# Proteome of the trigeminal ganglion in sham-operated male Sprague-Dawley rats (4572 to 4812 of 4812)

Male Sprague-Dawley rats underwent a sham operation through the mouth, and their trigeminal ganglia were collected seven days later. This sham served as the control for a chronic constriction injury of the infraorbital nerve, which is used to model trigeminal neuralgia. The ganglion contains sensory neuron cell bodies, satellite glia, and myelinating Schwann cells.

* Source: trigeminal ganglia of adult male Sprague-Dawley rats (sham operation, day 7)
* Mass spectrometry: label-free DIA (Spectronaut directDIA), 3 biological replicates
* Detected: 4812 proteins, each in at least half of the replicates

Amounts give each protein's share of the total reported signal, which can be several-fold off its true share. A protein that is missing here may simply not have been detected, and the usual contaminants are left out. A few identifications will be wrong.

| rank | gene | amount (ppm) | detected in |
| --- | --- | --- | --- |
| 4572 | Pdlim3 | 8.4 | 3/3 |
| 4573 | Ric1 | 8.3 | 3/3 |
| 4574 | Rrm1 | 8.3 | 3/3 |
| 4575 | Pikfyve | 8.3 | 3/3 |
| 4576 | Nme7 | 8.3 | 3/3 |
| 4577 | Pf4 | 8.3 | 3/3 |
| 4578 | Col5a2 | 8.3 | 3/3 |
| 4579 | Selenof | 8.3 | 3/3 |
| 4580 | Atl2 | 8.3 | 2/3 |
| 4581 | Crtc3 | 8.3 | 3/3 |
| 4582 | Dtx3l | 8.2 | 3/3 |
| 4583 | Gria4 | 8.2 | 3/3 |
| 4584 | Gpc5 | 8.2 | 3/3 |
| 4585 | Efemp2 | 8.2 | 3/3 |
| 4586 | Tmbim6 | 8.2 | 3/3 |
| 4587 | Arhgap21 | 8.2 | 3/3 |
| 4588 | C1qb | 8.2 | 3/3 |
| 4589 | Dop1b | 8.1 | 3/3 |
| 4590 | Mcm3ap | 8.1 | 3/3 |
| 4591 | Ctu2 | 8.1 | 3/3 |
| 4592 | Trip4 | 8.1 | 3/3 |
| 4593 | Abl2 | 8.1 | 3/3 |
| 4594 | Ankle2 | 8.1 | 3/3 |
| 4595 | Nr3c1 | 8.1 | 3/3 |
| 4596 | Stn1 | 8.1 | 3/3 |
| 4597 | Zc3hc1 | 8.1 | 3/3 |
| 4598 | Zdhhc5 | 8 | 3/3 |
| 4599 | Pde2a | 8 | 3/3 |
| 4600 | Txnrd2 | 8 | 3/3 |
| 4601 | Camsap1 | 8 | 3/3 |
| 4602 | Slc12a7 | 8 | 3/3 |
| 4603 | Dhx57 | 8 | 3/3 |
| 4604 | A0A0G2K916 | 7.9 | 3/3 |
| 4605 | Pld2 | 7.9 | 3/3 |
| 4606 | Dagla | 7.9 | 3/3 |
| 4607 | Ubtf | 7.9 | 3/3 |
| 4608 | Tmod3 | 7.9 | 3/3 |
| 4609 | F1LVQ8 | 7.9 | 3/3 |
| 4610 | Them4 | 7.9 | 3/3 |
| 4611 | Epb42 | 7.9 | 3/3 |
| 4612 | A0A8I5ZQU8 | 7.9 | 3/3 |
| 4613 | Sdk2 | 7.9 | 3/3 |
| 4614 | Gna15 | 7.9 | 3/3 |
| 4615 | Zfyve16 | 7.9 | 3/3 |
| 4616 | Rtkn2 | 7.9 | 3/3 |
| 4617 | Akr1c15 | 7.9 | 3/3 |
| 4618 | Aven | 7.8 | 3/3 |
| 4619 | Tmem125 | 7.8 | 3/3 |
| 4620 | Dcaf8 | 7.8 | 3/3 |
| 4621 | Cpsf3 | 7.8 | 3/3 |
| 4622 | Sgce | 7.8 | 3/3 |
| 4623 | Hpf1 | 7.8 | 3/3 |
| 4624 | Wdr35 | 7.8 | 3/3 |
| 4625 | Ube2h | 7.8 | 2/3 |
| 4626 | Gfra1 | 7.7 | 3/3 |
| 4627 | Ano8 | 7.7 | 3/3 |
| 4628 | Usp32 | 7.7 | 3/3 |
| 4629 | Galnt1 | 7.7 | 3/3 |
| 4630 | Tmem62 | 7.7 | 3/3 |
| 4631 | Pvr | 7.7 | 3/3 |
| 4632 | Ankrd28 | 7.6 | 3/3 |
| 4633 | Cog6 | 7.6 | 3/3 |
| 4634 | Gabrb2 | 7.6 | 3/3 |
| 4635 | Ift122 | 7.5 | 3/3 |
| 4636 | Impdh1 | 7.5 | 3/3 |
| 4637 | Syn3 | 7.5 | 3/3 |
| 4638 | Dok4 | 7.5 | 3/3 |
| 4639 | Maea | 7.5 | 3/3 |
| 4640 | Rbm15 | 7.5 | 3/3 |
| 4641 | Ppp4r4 | 7.5 | 3/3 |
| 4642 | Arhgap19 | 7.5 | 3/3 |
| 4643 | Sh3bp5l | 7.4 | 3/3 |
| 4644 | Fmo3 | 7.4 | 3/3 |
| 4645 | Atp6ap1 | 7.4 | 3/3 |
| 4646 | Gtf3c3 | 7.3 | 3/3 |
| 4647 | Adgrl1 | 7.3 | 3/3 |
| 4648 | Foxred1 | 7.3 | 3/3 |
| 4649 | Ppp1r16b | 7.3 | 3/3 |
| 4650 | Armcx2 | 7.3 | 3/3 |
| 4651 | Ferry3 | 7.2 | 3/3 |
| 4652 | Nup58 | 7.2 | 3/3 |
| 4653 | Dgat1 | 7.2 | 3/3 |
| 4654 | Mb | 7.2 | 3/3 |
| 4655 | Notch2 | 7.2 | 3/3 |
| 4656 | Lrrc8d | 7.2 | 3/3 |
| 4657 | Nemf | 7.1 | 3/3 |
| 4658 | Ankrd50 | 7.1 | 3/3 |
| 4659 | Cds1 | 7.1 | 3/3 |
| 4660 | Iffo1 | 7.1 | 3/3 |
| 4661 | Uevld | 7 | 3/3 |
| 4662 | Cdc73 | 7 | 3/3 |
| 4663 | Lrrfip1 | 7 | 3/3 |
| 4664 | Stxbp4 | 7 | 3/3 |
| 4665 | Ttc9c | 6.9 | 3/3 |
| 4666 | Usp40 | 6.9 | 3/3 |
| 4667 | Mmaa | 6.9 | 3/3 |
| 4668 | Arl2bp | 6.9 | 3/3 |
| 4669 | Psmg3 | 6.9 | 3/3 |
| 4670 | Map4k2 | 6.9 | 3/3 |
| 4671 | Ccdc88c | 6.8 | 3/3 |
| 4672 | Adnp | 6.8 | 3/3 |
| 4673 | Cnst | 6.8 | 3/3 |
| 4674 | Smpx | 6.8 | 3/3 |
| 4675 | Irs2 | 6.8 | 3/3 |
| 4676 | Synrg | 6.7 | 3/3 |
| 4677 | Cul7 | 6.7 | 3/3 |
| 4678 | Tradd | 6.7 | 3/3 |
| 4679 | Cnnm3 | 6.7 | 3/3 |
| 4680 | Frmd8 | 6.7 | 3/3 |
| 4681 | Pglyrp2 | 6.7 | 3/3 |
| 4682 | Mtcl2 | 6.6 | 3/3 |
| 4683 | A0A0G2K736 | 6.6 | 3/3 |
| 4684 | Mrpl27 | 6.6 | 3/3 |
| 4685 | Fmnl1 | 6.6 | 3/3 |
| 4686 | Insr | 6.5 | 3/3 |
| 4687 | Cep41 | 6.5 | 3/3 |
| 4688 | Ankib1 | 6.5 | 3/3 |
| 4689 | Coq7 | 6.5 | 3/3 |
| 4690 | Marchf5 | 6.5 | 3/3 |
| 4691 | Shc4 | 6.5 | 3/3 |
| 4692 | Adamts4 | 6.5 | 3/3 |
| 4693 | Plbd1 | 6.4 | 3/3 |
| 4694 | Sdf4 | 6.4 | 3/3 |
| 4695 | Kcnab1 | 6.4 | 3/3 |
| 4696 | Gpc4 | 6.4 | 3/3 |
| 4697 | Arhgef11 | 6.4 | 3/3 |
| 4698 | Chgb | 6.4 | 3/3 |
| 4699 | Sars2 | 6.3 | 3/3 |
| 4700 | Ptrh2 | 6.3 | 3/3 |
| 4701 | Desi1 | 6.3 | 3/3 |
| 4702 | Mapk14 | 6.3 | 3/3 |
| 4703 | Map4k3 | 6.3 | 3/3 |
| 4704 | Ints1 | 6.3 | 3/3 |
| 4705 | Snx8 | 6.3 | 3/3 |
| 4706 | Nat10 | 6.2 | 3/3 |
| 4707 | Ptpn12 | 6.2 | 3/3 |
| 4708 | Plekha5 | 6.2 | 3/3 |
| 4709 | Ap5z1 | 6.2 | 3/3 |
| 4710 | Nelfa | 6.2 | 3/3 |
| 4711 | Dzip3 | 6.2 | 3/3 |
| 4712 | Tnk2 | 6.2 | 3/3 |
| 4713 | Synpo2 | 6.1 | 3/3 |
| 4714 | Mfap1al1 | 6.1 | 3/3 |
| 4715 | Tgfa | 6.1 | 3/3 |
| 4716 | Mlst8 | 6.1 | 3/3 |
| 4717 | Pik3c2a | 6.1 | 3/3 |
| 4718 | Adss1 | 6.1 | 3/3 |
| 4719 | Rnf126 | 6.1 | 3/3 |
| 4720 | Rab3b | 6 | 3/3 |
| 4721 | Dennd4c | 6 | 3/3 |
| 4722 | Qrsl1 | 6 | 3/3 |
| 4723 | C4bpa | 5.9 | 3/3 |
| 4724 | Slc13a4 | 5.9 | 3/3 |
| 4725 | Sorcs1 | 5.9 | 3/3 |
| 4726 | Mrps2 | 5.8 | 3/3 |
| 4727 | Akap6 | 5.8 | 3/3 |
| 4728 | Kank1 | 5.8 | 3/3 |
| 4729 | Rell1 | 5.8 | 3/3 |
| 4730 | Tmem87b | 5.7 | 3/3 |
| 4731 | Tmem163 | 5.7 | 3/3 |
| 4732 | Rpap1 | 5.7 | 3/3 |
| 4733 | Nmd3 | 5.7 | 3/3 |
| 4734 | Gtf3c5 | 5.7 | 3/3 |
| 4735 | Mrps11 | 5.7 | 3/3 |
| 4736 | Bsn | 5.6 | 3/3 |
| 4737 | Sptbn5 | 5.6 | 3/3 |
| 4738 | Stx5 | 5.6 | 3/3 |
| 4739 | Letmd1 | 5.5 | 3/3 |
| 4740 | Pde4dip | 5.5 | 3/3 |
| 4741 | Upf2 | 5.4 | 3/3 |
| 4742 | Armc9 | 5.4 | 3/3 |
| 4743 | C9h2orf88 | 5.4 | 3/3 |
| 4744 | Rsl1d1 | 5.4 | 3/3 |
| 4745 | Zc3h14 | 5.3 | 2/3 |
| 4746 | Cryba2 | 5.3 | 3/3 |
| 4747 | Trim32 | 5.3 | 3/3 |
| 4748 | Akt2 | 5.3 | 3/3 |
| 4749 | Arrb2 | 5.3 | 3/3 |
| 4750 | Tor1aip2 | 5.2 | 3/3 |
| 4751 | Mark4 | 5.2 | 3/3 |
| 4752 | Mtmr12 | 5.2 | 3/3 |
| 4753 | Elapor2 | 5.2 | 3/3 |
| 4754 | A0A8I5ZWU0 | 5.2 | 3/3 |
| 4755 | Tbc1d19 | 5.2 | 3/3 |
| 4756 | Sync | 5.1 | 3/3 |
| 4757 | Gas2l3 | 5.1 | 3/3 |
| 4758 | Scg5 | 5.1 | 3/3 |
| 4759 | Abca1 | 5.1 | 3/3 |
| 4760 | Ppp1r9a | 4.9 | 3/3 |
| 4761 | Prmt7 | 4.9 | 3/3 |
| 4762 | Slc39a12 | 4.9 | 2/3 |
| 4763 | Retreg3 | 4.9 | 3/3 |
| 4764 | Robo1 | 4.9 | 3/3 |
| 4765 | Pycard | 4.8 | 3/3 |
| 4766 | Grid2 | 4.8 | 3/3 |
| 4767 | Arhgap31 | 4.7 | 3/3 |
| 4768 | Bin2 | 4.7 | 3/3 |
| 4769 | P0CD96 | 4.7 | 3/3 |
| 4770 | Trim9 | 4.6 | 3/3 |
| 4771 | Ankrd17 | 4.6 | 2/3 |
| 4772 | Slc4a10 | 4.5 | 3/3 |
| 4773 | Mrps31 | 4.5 | 3/3 |
| 4774 | Tp53bp2 | 4.5 | 3/3 |
| 4775 | Trappc6b | 4.5 | 3/3 |
| 4776 | Gatad2a | 4.4 | 3/3 |
| 4777 | Tnfaip8l2 | 4.4 | 3/3 |
| 4778 | Secisbp2l | 4.4 | 3/3 |
| 4779 | Megf10 | 4.3 | 3/3 |
| 4780 | Arid1a | 4.2 | 3/3 |
| 4781 | Acsm5 | 4.1 | 3/3 |
| 4782 | Exosc2 | 4.1 | 3/3 |
| 4783 | Cttnbp2 | 4.1 | 3/3 |
| 4784 | Nelfe | 4.1 | 3/3 |
| 4785 | Dalrd3 | 4 | 3/3 |
| 4786 | Rfc3 | 4 | 3/3 |
| 4787 | Fez2 | 4 | 3/3 |
| 4788 | Fat1 | 4 | 3/3 |
| 4789 | Mcfd2 | 3.8 | 3/3 |
| 4790 | Cacnb1 | 3.8 | 3/3 |
| 4791 | Tex10 | 3.8 | 3/3 |
| 4792 | Dnmt1 | 3.8 | 3/3 |
| 4793 | F11r | 3.7 | 3/3 |
| 4794 | Tgfbrap1 | 3.7 | 3/3 |
| 4795 | Tmem63b | 3.7 | 2/3 |
| 4796 | Cyp7b1 | 3.6 | 3/3 |
| 4797 | Hs2st1 | 3.6 | 3/3 |
| 4798 | Plekhf2 | 3.6 | 3/3 |
| 4799 | Tsc1 | 3.6 | 3/3 |
| 4800 | Clgn | 3.5 | 3/3 |
| 4801 | Ttyh3 | 3.4 | 3/3 |
| 4802 | Frmd4a | 3.4 | 3/3 |
| 4803 | Gne | 2.9 | 3/3 |
| 4804 | Sin3a | 2.7 | 3/3 |
| 4805 | Hpd | 2.6 | 3/3 |
| 4806 | Adck5 | 2.3 | 3/3 |
| 4807 | Atp2a1 | 2.2 | 2/3 |
| 4808 | A0A8I5ZSU7 | 2.1 | 2/3 |
| 4809 | Zc3h7b | 1.9 | 2/3 |
| 4810 | Csrp2 | 1.9 | 3/3 |
| 4811 | Mt3 | 1.3 | 3/3 |
| 4812 | Myl1 | 1.1 | 2/3 |